Title: Cupriavidus necator Probable extra-cytoplasmic solute receptor (H16_B2439)

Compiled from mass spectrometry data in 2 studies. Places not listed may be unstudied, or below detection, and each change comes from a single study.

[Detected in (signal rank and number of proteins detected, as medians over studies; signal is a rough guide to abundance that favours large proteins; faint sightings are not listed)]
- cultured cells	#160 of 4100 (1 study)

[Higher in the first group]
- Cupriavidus necator H16 strain 2071 autotrophic cultures | 5% CO2 vs 0.05% CO2 | 20x (n=3)

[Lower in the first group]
- Cupriavidus necator H16 cells from substrate-limited chemostats | dilution rate 0.25 per h vs 0.05 per h, both fructose-limited | 4x (n=4)
- Cupriavidus necator H16 cells from substrate-limited chemostats | dilution rate 0.25 per h vs 0.05 per h, both formate-limited | 3x (n=4)